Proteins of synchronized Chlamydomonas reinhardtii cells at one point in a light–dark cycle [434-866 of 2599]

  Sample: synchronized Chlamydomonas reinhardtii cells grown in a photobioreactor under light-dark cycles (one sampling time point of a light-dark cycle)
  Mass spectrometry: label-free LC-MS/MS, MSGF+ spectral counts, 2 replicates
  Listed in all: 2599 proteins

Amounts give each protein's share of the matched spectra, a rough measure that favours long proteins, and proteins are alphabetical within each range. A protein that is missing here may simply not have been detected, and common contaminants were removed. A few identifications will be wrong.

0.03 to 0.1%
  ARL3 ADP-ribosylation factor-like protein 3
  ch3-II Histone H3 type 2
  CHLREDRAFT_126059 Small ribosomal subunit protein uS2
  CHLRE_01g000350v5 FAD-binding FR-type domain-containing protein
  CHLRE_01g001100v5 Uncharacterized protein
  CHLRE_01g002300v5 Peptidyl-prolyl cis-trans isomerase
  CHLRE_01g007051v5 Uncharacterized protein
  CHLRE_01g011500v5 MPN domain-containing protein
  CHLRE_01g012150v5 peptidylprolyl isomerase
  CHLRE_01g016050v5 MPN domain-containing protein
  CHLRE_01g016528v5 Probable bifunctional methylthioribulose-1-phosphate dehydratase/enolase-phosphatase E1
  CHLRE_01g017300v5 Uncharacterized protein
  CHLRE_01g019250v5 NAD-dependent epimerase/dehydratase domain-containing protein
  CHLRE_01g021600v5 RNA helicase
  CHLRE_01g026550v5 T-complex protein 1 subunit eta
  CHLRE_01g027800v5 V-type proton ATPase subunit H
  CHLRE_01g029750v5 adenylate kinase
  CHLRE_01g034000v5 Importin N-terminal domain-containing protein
  CHLRE_01g037850v5 Lipoyl-binding domain-containing protein
  CHLRE_01g038600v5 Uncharacterized protein
  CHLRE_01g042800v5 Divinyl chlorophyllide a 8-vinyl-reductase, chloroplastic
  CHLRE_01g045902v5 MIP18 family-like domain-containing protein
  CHLRE_01g046652v5 tRNA-binding domain-containing protein
  CHLRE_01g047800v5 Uncharacterized protein
  CHLRE_01g048950v5 Uridine 5'-monophosphate synthase
  CHLRE_01g050100v5 diaminopimelate decarboxylase
  CHLRE_01g052100v5 Large ribosomal subunit protein uL18c
  CHLRE_01g054150v5 Thioredoxin reductase
  CHLRE_01g054850v5 Uncharacterized protein
  CHLRE_01g055408v5 acetate--CoA ligase
  CHLRE_02g073650v5 Pre-mRNA-processing factor 19
  CHLRE_02g076300v5 Uroporphyrinogen decarboxylase
  CHLRE_02g077100v5 Glutamate--cysteine ligase
  CHLRE_02g077350v5 Histidinol dehydrogenase, chloroplastic
  CHLRE_02g078100v5 Eukaryotic translation initiation factor 5B
  CHLRE_02g078507v5 Uncharacterized protein
  CHLRE_02g079700v5 aspartate carbamoyltransferase
  CHLRE_02g082250v5 Homoserine kinase
  CHLRE_02g084000v5 Uncharacterized protein
  CHLRE_02g086600v5 Uncharacterized protein
  CHLRE_02g087950v5 methionine--tRNA ligase
  CHLRE_02g088850v5 6,7-dimethyl-8-ribityllumazine synthase
  CHLRE_02g091100v5 Ribosomal protein L15
  CHLRE_02g093650v5 Uncharacterized protein
  CHLRE_02g097400v5 Eukaryotic translation initiation factor 5A
  CHLRE_02g097650v5 Uncharacterized protein
  CHLRE_02g098450v5 Elongation factor Tu, chloroplastic
  CHLRE_02g101350v5 Ribosomal protein
  CHLRE_02g106600v5 Small ribosomal subunit protein eS19
  CHLRE_02g107300v5 4-hydroxy-tetrahydrodipicolinate synthase
  CHLRE_02g107450v5 sulfate adenylyltransferase
  CHLRE_02g114600v5 Peroxiredoxin
  CHLRE_02g118500v5 Coatomer subunit beta'
  CHLRE_02g118950v5 Small ribosomal subunit protein uS17c
  CHLRE_02g119550v5 Uncharacterized protein
  CHLRE_02g142206v5 Uncharacterized protein
  CHLRE_02g142351v5 Thioredoxin domain-containing protein
  CHLRE_02g142352v5 Aminoacyl-transfer RNA synthetases class-II family profile domain-containing protein
  CHLRE_02g143000v5 Glycerol-3-phosphate acyltransferase, chloroplastic
  CHLRE_02g143250v5 Isopropylmalate dehydrogenase-like domain-containing protein
  CHLRE_02g143550v5 Uncharacterized protein
  CHLRE_02g145800v5 Malate dehydrogenase
  CHLRE_02g146250v5 cysteine desulfurase
  CHLRE_03g145507v5 Uncharacterized protein
  CHLRE_03g145747v5 Chorismate synthase
  CHLRE_03g146187v5 Probable N-acetyl-gamma-glutamyl-phosphate reductase, chloroplastic
  CHLRE_03g146247v5 NADH dehydrogenase [ubiquinone] iron-sulfur protein 4, mitochondrial
  CHLRE_03g146527v5 glutamate-5-semialdehyde dehydrogenase
  CHLRE_03g148950v5 S1 motif domain-containing protein
  CHLRE_03g151650v5 Uncharacterized protein
  CHLRE_03g152150v5 C2H2-type domain-containing protein
  CHLRE_03g156750v5 T-complex protein 1 subunit epsilon
  CHLRE_03g161400v5 Tryptophan synthase
  CHLRE_03g165000v5 Translation factor GUF1 homolog, chloroplastic
  CHLRE_03g168450v5 CCT-theta
  CHLRE_03g169400v5 UDP-glucuronate decarboxylase
  CHLRE_03g169900v5 CR008 protein
  CHLRE_03g172000v5 3-oxoacyl-[acyl-carrier-protein] reductase
  CHLRE_03g172300v5 CR057 protein
  CHLRE_03g172850v5 Cysteine synthase
  CHLRE_03g173350v5 CR074 protein
  CHLRE_03g175200v5 Bacterial surface antigen (D15) domain-containing protein
  CHLRE_03g177053v5 TATA-binding protein interacting (TIP20) domain-containing protein
  CHLRE_03g177200v5 RRM domain-containing protein
  CHLRE_03g178450v5 Protein groES
  CHLRE_03g179860v5 SAM-dependent MTase RsmB/NOP-type domain-containing protein
  CHLRE_03g180250v5 inositol-3-phosphate synthase
  CHLRE_03g181300v5 3-phosphoshikimate 1-carboxyvinyltransferase
  CHLRE_03g182150v5 TPM domain-containing protein
  CHLRE_03g182950v5 RNA helicase
  CHLRE_03g183100v5 Uncharacterized protein
  CHLRE_03g184550v5 DUF1995 domain-containing protein
  CHLRE_03g189950v5 STI1 domain-containing protein
  CHLRE_03g191050v5 GTP-binding nuclear protein
  CHLRE_03g192850v5 RNA cytidine acetyltransferase
  CHLRE_03g194200v5 pyruvate dehydrogenase (acetyl-transferring)
  CHLRE_03g194400v5 Eukaryotic translation initiation factor 3 subunit I
  CHLRE_03g197500v5 EF-hand domain-containing protein
  CHLRE_03g199647v5 RNA helicase
  CHLRE_03g200250v5 Uncharacterized protein
  CHLRE_03g204601v5 Adenosine kinase
  CHLRE_04g211850v5 Uncharacterized protein
  CHLRE_04g214502v5 UDP-glucose 4-epimerase
  CHLRE_04g215850v5 Importin subunit alpha
  CHLRE_04g216600v5 AAA+ ATPase domain-containing protein
  CHLRE_04g217921v5 Coatomer subunit beta
  CHLRE_04g220200v5 RCK N-terminal domain-containing protein
  CHLRE_04g221400v5 Uncharacterized protein
  CHLRE_04g222800v5 LciD
  CHLRE_04g223850v5 RNA helicase
  CHLRE_04g229700v5 UTP--glucose-1-phosphate uridylyltransferase
  CHLRE_05g232200v5 NADH:ubiquinone reductase (non-electrogenic)
  CHLRE_05g233305v5 Uncharacterized protein
  CHLRE_05g234637v5 Uncharacterized protein
  CHLRE_05g234638v5 amidophosphoribosyltransferase
  CHLRE_05g234639v5 T-complex protein 1 subunit delta
  CHLRE_05g237400v5 diaminopimelate epimerase
  CHLRE_05g237450v5 Sigma 54 modulation/S30EA ribosomal protein C-terminal domain-containing protein
  CHLRE_05g242350v5 P-type Ca(2+) transporter
  CHLRE_05g243800v5 Uncharacterized protein
  CHLRE_05g245158v5 ArsA/GET3 Anion-transporting ATPase-like domain-containing protein
  CHLRE_05g246800v5 GUN4-like domain-containing protein
  CHLRE_05g247450v5 Rhodanese domain-containing protein
  CHLRE_06g249250v5 Ribosomal protein eL8/eL30/eS12/Gadd45 domain-containing protein
  CHLRE_06g250250v5 V-type proton ATPase subunit C
  CHLRE_06g250300v5 Cytoplasmic dynein 2 heavy chain 1
  CHLRE_06g251450v5 Quinolinate synthase, chloroplastic
  CHLRE_06g254400v5 fumarate hydratase
  CHLRE_06g256250v5 Maintenance of Photosystem II under High light 2 C-terminal domain-containing protein
  CHLRE_06g259100v5 Uncharacterized protein
  CHLRE_06g259150v5 Elongation factor Tu
  CHLRE_06g259450v5 Uncharacterized protein
  CHLRE_06g262700v5 Cytochrome b-c1 complex subunit 7
  CHLRE_06g264200v5 Succinate dehydrogenase [ubiquinone] iron-sulfur subunit, mitochondrial
  CHLRE_06g264350v5 Uncharacterized protein
  CHLRE_06g269450v5 Eukaryotic translation initiation factor 3 subunit G
  CHLRE_06g272850v5 Uncharacterized protein
  CHLRE_06g273300v5 threonine--tRNA ligase
  CHLRE_06g273600v5 Uncharacterized protein
  CHLRE_06g273750v5 ABC transporter domain-containing protein
  CHLRE_06g274650v5 NAD(P)-binding domain-containing protein
  CHLRE_06g275100v5 RRM domain-containing protein
  CHLRE_06g278087v5 DUF7605 domain-containing protein
  CHLRE_06g278135v5 Ribosomal protein L21
  CHLRE_06g278225v5 Uncharacterized protein
  CHLRE_06g278256v5 Uncharacterized protein
  CHLRE_06g278750v5 Uncharacterized protein
  CHLRE_06g280950v5 Pyruvate kinase
  CHLRE_06g281600v5 Uncharacterized protein
  CHLRE_06g284700v5 alanine transaminase
  CHLRE_06g284750v5 Tr-type G domain-containing protein
  CHLRE_06g287050v5 Uncharacterized protein
  CHLRE_06g293150v5 Phosphoglycerate mutase
  CHLRE_06g293850v5 Uncharacterized protein
  CHLRE_06g296250v5 Lysine--tRNA ligase
  CHLRE_06g296500v5 Uncharacterized protein
  CHLRE_06g298350v5 Uncharacterized protein
  CHLRE_06g299650v5 ATP-dependent Clp protease proteolytic subunit
  CHLRE_06g300550v5 Uncharacterized protein
  CHLRE_06g300700v5 NAD(P)-binding domain-containing protein
  CHLRE_06g301650v5 Uncharacterized protein
  CHLRE_06g302700v5 Uncharacterized protein
  CHLRE_06g304350v5 Uncharacterized protein
  CHLRE_06g308450v5 Uncharacterized protein
  CHLRE_06g308500v5 Carbamoyl phosphate synthase arginine-specific small chain
  CHLRE_06g310750v5 Coatomer subunit gamma
  CHLRE_07g328200v5 PsbP C-terminal domain-containing protein
  CHLRE_07g329700v5 AAA+ ATPase domain-containing protein
  CHLRE_07g331500v5 ATP-dependent Clp protease proteolytic subunit
  CHLRE_07g332300v5 Uncharacterized protein
  CHLRE_07g332450v5 Thiamine pyrimidine synthase
  CHLRE_07g334350v5 Aminoglycoside phosphotransferase domain-containing protein
  CHLRE_07g335400v5 ABC transporter domain-containing protein
  CHLRE_07g338451v5 Fructose-1,6-bisphosphatase
  CHLRE_07g339750v5 Ferrochelatase
  CHLRE_07g340200v5 Uncharacterized protein
  CHLRE_07g341850v5 Translation initiation factor IF-2, chloroplastic
  CHLRE_07g343700v5 dihydrolipoyllysine-residue succinyltransferase
  CHLRE_07g352350v5 AAA+ ATPase domain-containing protein
  CHLRE_07g356600v5 Bifunctional lysine-specific demethylase and histidyl-hydroxylase
  CHLRE_07g357850v5 Large ribosomal subunit protein eL22
  CHLRE_08g358526v5 ADP,ATP carrier protein
  CHLRE_08g360900v5 Uncharacterized protein
  CHLRE_08g362900v5 PsbP C-terminal domain-containing protein
  CHLRE_08g365400v5 50S ribosomal protein L31
  CHLRE_08g365632v5 PPM-type phosphatase domain-containing protein
  CHLRE_08g368900v5 Alanine--tRNA ligase
  CHLRE_08g380250v5 CP12 domain-containing protein
  CHLRE_09g386735v5 Acetyltransferase component of pyruvate dehydrogenase complex
  CHLRE_09g389430v5 phenylalanine--tRNA ligase
  CHLRE_09g390763v5 Uncharacterized protein
  CHLRE_09g391097v5 Large ribosomal subunit protein eL24-related N-terminal domain-containing protein
  CHLRE_09g392350v5 RRM domain-containing protein
  CHLRE_09g394450v5 RanBD1 domain-containing protein
  CHLRE_09g394547v5 CBM20 domain-containing protein
  CHLRE_09g394621v5 CBM20 domain-containing protein
  CHLRE_09g396252v5 glutathione-disulfide reductase
  CHLRE_09g396650v5 Phosphate acetyltransferase
  CHLRE_09g397200v5 Uncharacterized protein
  CHLRE_09g398252v5 Uncharacterized protein
  CHLRE_09g400050v5 Uncharacterized protein
  CHLRE_09g402500v5 V-type proton ATPase subunit a
  CHLRE_09g402775v5 SPX domain-containing protein
  CHLRE_09g402950v5 Armadillo-like repeats domain-containing protein
  CHLRE_09g405850v5 NADH dehydrogenase subunit 7
  CHLRE_09g406050v5 CTP synthase
  CHLRE_09g407700v5 Uncharacterized protein
  CHLRE_09g408851v5 Uncharacterized protein
  CHLRE_09g409350v5 Uncharacterized protein
  CHLRE_09g416350v5 Uncharacterized protein
  CHLRE_09g416750v5 CCT-beta
  CHLRE_09g417200v5 Uncharacterized protein
  CHLRE_10g421600v5 threonine--tRNA ligase
  CHLRE_10g422300v5 thioredoxin-dependent peroxiredoxin
  CHLRE_10g422600v5 NADH dehydrogenase [ubiquinone] flavoprotein 1, mitochondrial
  CHLRE_10g423250v5 Malate dehydrogenase
  CHLRE_10g423650v5 Large ribosomal subunit protein uL11c
  CHLRE_10g424450v5 Uncharacterized protein
  CHLRE_10g428750v5 S1 motif domain-containing protein
  CHLRE_10g435300v5 Probable M18 family aminopeptidase 2
  CHLRE_10g439100v5 T-complex protein 1 subunit alpha
  CHLRE_10g439900v5 Uncharacterized protein
  CHLRE_10g440450v5 Photosystem II reaction center Psb28 protein
  CHLRE_10g441200v5 HTH La-type RNA-binding domain-containing protein
  CHLRE_10g443250v5 T-complex protein 1 subunit gamma
  CHLRE_10g444550v5 Peptidase S49 domain-containing protein
  CHLRE_10g447100v5 Mitochondrial glycoprotein
  CHLRE_10g450400v5 NADH:ubiquinone oxidoreductase 24 kD subunit
  CHLRE_10g456200v5 40S ribosomal protein S24
  CHLRE_10g458500v5 aspartate kinase
  CHLRE_10g459250v5 Uncharacterized protein
  CHLRE_10g461900v5 NADP-dependent oxidoreductase domain-containing protein
  CHLRE_10g462250v5 RRM domain-containing protein
  CHLRE_11g467547v5 glutamate--tRNA ligase
  CHLRE_11g467550v5 Dihydroorotase, mitochondrial
  CHLRE_11g467578v5 Ribosomal eL28/Mak16 domain-containing protein
  CHLRE_11g467617v5 Uncharacterized protein
  CHLRE_11g467707v5 ATP synthase F1 complex delta/epsilon subunit N-terminal domain-containing protein
  CHLRE_11g467723v5 3-oxoacyl-[acyl-carrier-protein] synthase
  CHLRE_11g467781v5 ABC transporter domain-containing protein
  CHLRE_11g468300v5 Uncharacterized protein
  CHLRE_11g468550v5 V-type proton ATPase subunit G
  CHLRE_11g477300v5 Phosphatase PP2A regulatory subunit A/Splicing factor 3B subunit 1-like HEAT repeat domain-containing protein
  CHLRE_11g479250v5 Uncharacterized protein
  CHLRE_11g479750v5 signal-recognition-particle GTPase
  CHLRE_11g481500v5 Uncharacterized protein
  CHLRE_12g484050v5 60S ribosomal protein L36
  CHLRE_12g484200v5 Uncharacterized protein
  CHLRE_12g486300v5 Photosystem I reaction center subunit XI, chloroplastic
  CHLRE_12g489153v5 60S ribosomal protein L31
  CHLRE_12g489700v5 ornithine carbamoyltransferase
  CHLRE_12g490500v5 Uncharacterized protein
  CHLRE_12g490850v5 Importin N-terminal domain-containing protein
  CHLRE_12g493250v5 cGMP-dependent protein kinase
  CHLRE_12g494450v5 30S ribosomal protein S16, chloroplastic
  CHLRE_12g494750v5 Uncharacterized protein
  CHLRE_12g495850v5 3-oxoacyl-[acyl-carrier-protein] reductase
  CHLRE_12g495951v5 Peptidyl-prolyl cis-trans isomerase
  CHLRE_12g496750v5 NADH:ubiquinone oxidoreductase subunit 8
  CHLRE_12g497350v5 Uncharacterized protein
  CHLRE_12g498500v5 PDZ domain-containing protein
  CHLRE_12g498550v5 Magnesium-protoporphyrin IX methyltransferase C-terminal domain-containing protein
  CHLRE_12g500150v5 Aldehyde dehydrogenase domain-containing protein
  CHLRE_12g500950v5 ATP-dependent Clp protease proteolytic subunit
  CHLRE_12g503550v5 2-C-methyl-D-erythritol 2,4-cyclodiphosphate synthase
  CHLRE_12g503650v5 Methyltransferase type 11 domain-containing protein
  CHLRE_12g504200v5 Uncharacterized protein
  CHLRE_12g507400v5 Long-chain-fatty-acid--CoA ligase
  CHLRE_12g508150v5 Chromatin-remodelling complex ATPase ISWI2
  CHLRE_12g508250v5 USP domain-containing protein
  CHLRE_12g508500v5 Peptidase M20 dimerisation domain-containing protein
  CHLRE_12g509050v5 PsbP C-terminal domain-containing protein
  CHLRE_12g510450v5 40S ribosomal protein S28
  CHLRE_12g510800v5 Mg-protoporphyrin IX chelatase
  CHLRE_12g512000v5 Golgi apparatus protein 1
  CHLRE_12g512600v5 Large ribosomal subunit protein uL15/eL18 domain-containing protein
  CHLRE_12g513750v5 Glutaredoxin domain-containing protein
  CHLRE_12g514750v5 Citrate synthase
  CHLRE_12g515650v5 Eukaryotic translation initiation factor 3 subunit K
  CHLRE_12g519350v5 Prohibitin
  CHLRE_12g523300v5 Dolichyl-diphosphooligosaccharide--protein glycosyltransferase subunit 1
  CHLRE_12g528700v5 Uncharacterized protein
  CHLRE_12g528750v5 Uncharacterized protein
  CHLRE_12g529400v5 40S ribosomal protein S27
  CHLRE_12g529600v5 DNA-directed RNA polymerase subunit
  CHLRE_12g530300v5 peptidylprolyl isomerase
  CHLRE_12g532100v5 Uncharacterized protein
  CHLRE_12g533050v5 CP-type G domain-containing protein
  CHLRE_12g533351v5 Uncharacterized protein
  CHLRE_12g533550v5 Pyruvate kinase
  CHLRE_12g537250v5 Plastocyanin-like domain-containing protein
  CHLRE_12g537581v5 MGS-like domain-containing protein
  CHLRE_12g543350v5 S-(hydroxymethyl)glutathione dehydrogenase
  CHLRE_12g544050v5 RRM domain-containing protein
  CHLRE_12g544114v5 Peptidyl-prolyl cis-trans isomerase
  CHLRE_12g556050v5 Large ribosomal subunit protein bL9c
  CHLRE_12g556250v5 Uncharacterized protein
  CHLRE_12g556600v5 NADP-dependent glyceraldehyde-3-phosphate dehydrogenase
  CHLRE_12g557600v5 adenylate kinase
  CHLRE_12g560300v5 RRM domain-containing protein
  CHLRE_13g562450v5 Importin N-terminal domain-containing protein
  CHLRE_13g562850v5 Uncharacterized protein
  CHLRE_13g567600v5 Uncharacterized protein
  CHLRE_13g568800v5 Mitochondrial NADH:ubiquinone oxidoreductase 18 kDa subunit
  CHLRE_13g569350v5 Flavanone 4-reductase
  CHLRE_13g570000v5 Histone H4
  CHLRE_13g570350v5 ABC1 atypical kinase-like domain-containing protein
  CHLRE_13g573250v5 Uncharacterized protein
  CHLRE_13g573351v5 Small ribosomal subunit protein uS9c
  CHLRE_13g577100v5 Acyl carrier protein
  CHLRE_13g578451v5 leucine--tRNA ligase
  CHLRE_13g578650v5 NAD(P)-binding domain-containing protein
  CHLRE_13g578750v5 dihydropyrimidine dehydrogenase (NADP(+))
  CHLRE_13g586300v5 peptidylprolyl isomerase
  CHLRE_13g589450v5 VWFA domain-containing protein
  CHLRE_13g602350v5 indole-3-glycerol-phosphate synthase
  CHLRE_13g602650v5 Rhodanese domain-containing protein
  CHLRE_13g603225v5 AAA+ ATPase domain-containing protein
  CHLRE_13g603900v5 phenylalanine--tRNA ligase
  CHLRE_13g604650v5 Peptidase M24 domain-containing protein
  CHLRE_14g614900v5 glutamine--tRNA ligase
  CHLRE_14g616600v5 G domain-containing protein
  CHLRE_14g617826v5 Mitochondrial NADH:ubiquinone oxidoreductase 23 kDa subunit
  CHLRE_14g617900v5 Uncharacterized protein
  CHLRE_14g619100v5 ATP-dependent Clp protease proteolytic subunit
  CHLRE_14g624350v5 Cyanobacterial-type MPBQ/MSBQ methyltransferase
  CHLRE_14g632775v5 PCI domain-containing protein
  CHLRE_15g635600v5 NAC-A/B domain-containing protein
  CHLRE_15g635850v5 F-ATPase gamma subunit
  CHLRE_15g638400v5 UspA domain-containing protein
  CHLRE_16g651550v5 Uncharacterized protein
  CHLRE_16g651923v5 prolycopene isomerase
  CHLRE_16g652550v5 KOW domain-containing protein
  CHLRE_16g653350v5 UDP-3-O-acyl-N-acetylglucosamine deacetylase
  CHLRE_16g654500v5 Eukaryotic translation initiation factor 3 subunit F
  CHLRE_16g660150v5 Small ribosomal subunit protein uS10 domain-containing protein
  CHLRE_16g661050v5 Uncharacterized protein
  CHLRE_16g661900v5 ATP-dependent RNA helicase
  CHLRE_16g664600v5 NADH dehydrogenase [ubiquinone] 1 alpha subcomplex subunit 13
  CHLRE_16g670300v5 Suppressor of forked domain-containing protein
  CHLRE_16g672385v5 histidinol-phosphate transaminase
  CHLRE_16g672750v5 K Homology domain-containing protein
  CHLRE_16g675550v5 peptidylprolyl isomerase
  CHLRE_16g675650v5 methylmalonate-semialdehyde dehydrogenase (CoA acylating)
  CHLRE_16g676197v5 26S proteasome non-ATPase regulatory subunit 2 homolog
  CHLRE_16g676550v5 Uncharacterized protein
  CHLRE_16g677026v5 Pyruvate dehydrogenase E1 component subunit beta
  CHLRE_16g677450v5 glucose-6-phosphate 1-epimerase
  CHLRE_16g680700v5 Uncharacterized protein
  CHLRE_16g683550v5 Methionine synthase reductase
  CHLRE_16g684350v5 Uncharacterized protein
  CHLRE_16g689871v5 isoleucine--tRNA ligase
  CHLRE_16g691000v5 Elongation factor P
  CHLRE_16g691800v5 Flavodoxin-like domain-containing protein
  CHLRE_16g692901v5 CobW C-terminal domain-containing protein
  CHLRE_16g693202v5 assimilatory sulfite reductase (ferredoxin)
  CHLRE_16g694850v5 Arginine biosynthesis bifunctional protein ArgJ, chloroplastic
  CHLRE_17g697450v5 Eukaryotic translation initiation factor 3 subunit L
  CHLRE_17g697650v5 Prolyl endopeptidase
  CHLRE_17g698450v5 Uncharacterized protein
  CHLRE_17g699000v5 Phosphate acetyltransferase
  CHLRE_17g701200v5 Large ribosomal subunit protein eL14 domain-containing protein
  CHLRE_17g702200v5 Uncharacterized protein
  CHLRE_17g703700v5 Succinate--CoA ligase [ADP-forming] subunit beta, mitochondrial
  CHLRE_17g705400v5 Proteasome subunit alpha type
  CHLRE_17g707900v5 Uncharacterized protein
  CHLRE_17g708800v5 Glutathione synthetase
  CHLRE_17g710150v5 AAA+ ATPase domain-containing protein
  CHLRE_17g715250v5 Biotin carboxyl carrier protein of acetyl-CoA carboxylase
  CHLRE_17g715500v5 Thioredoxin domain-containing protein
  CHLRE_17g719000v5 RNA helicase
  CHLRE_17g719900v5 CBM20 domain-containing protein
  CHLRE_17g722750v5 Uncharacterized protein
  CHLRE_17g723250v5 Uncharacterized protein
  CHLRE_17g726850v5 TROVE domain-containing protein
  CHLRE_17g727300v5 NADH:flavin oxidoreductase/NADH oxidase N-terminal domain-containing protein
  CHLRE_17g727700v5 RNA helicase
  CHLRE_17g727950v5 26S proteasome non-ATPase regulatory subunit 1 homolog
  CHLRE_17g729150v5 RRM domain-containing protein
  CHLRE_17g734200v5 Aminotransferase class I/classII large domain-containing protein
  CHLRE_17g734500v5 Uncharacterized protein
  CHLRE_17g734900v5 Carboxypeptidase
  CHLRE_17g737250v5 Elongation factor Tu, chloroplastic
  CHLRE_19g750847v5 Band 7 domain-containing protein
  CHLRE_43g760497v5 Clp R domain-containing protein
  Cre01.g029300.t1.2
  Cre01.g049500.t1.2
  Cre02.g073550.t1.2
  Cre02.g082500.t1.1
  Cre02.g082550.t1.2
  Cre04.g222750.t1.1
  Cre05.g247600.t1.2
  Cre06.g278163.t1.1
  Cre06.g304500.t1.2
  Cre06.g309000.t1.2
  Cre07.g328900.t1.2
  Cre08.g358538.t1.1
  Cre08.g364650.t1.1
  Cre09.g387171.t2.1
  Cre09.g387800.t1.2
  Cre09.g393173.t1.1
  Cre09.g415700.t1.2
  Cre10.g430150.t1.2
  Cre12.g507650.t1.2
  Cre13.g590500.t1.1
  Cre13.g605150.t1.2
  Cre15.g638500.t1.2
  Cre16.g691850.t1.2
  Cre17.g702500.t1.2
  CreCp.g001700_petB
  CreCp.g002200_rps19
  CreCp.g002400_rpl14
  CreCp.g002600_rps8
  CreCp.g004100_rps7
  CreCp.g004650_psaA-exon3
  CreCp.g005500_rps18
  CreCp.g005600_ycf3
  CreCp.g005800_psbE
  CreCp.g006100_rpoB1
  CreCp.g006900_psaB
  CreCp.g007500_atpH
  CreCp.g009600_ftsH
  CreCp.g010400_rpoC1
  H2A-II Histone H2A
  LHCSR1 Light-harvesting complex stress-related protein 1, chloroplastic
  P54347 Histone H2B.4
  PETE Plastocyanin, chloroplastic
  PSAE Photosystem I reaction center subunit IV, chloroplastic
  PSAG Photosystem I reaction center subunit V, chloroplastic
  SODA Superoxide dismutase [Mn], mitochondrial
  TOC34 Translocase of chloroplast 34 homolog, chloroplastic
  TRXH Thioredoxin H-type
  YPTC1 GTP-binding protein YPTC1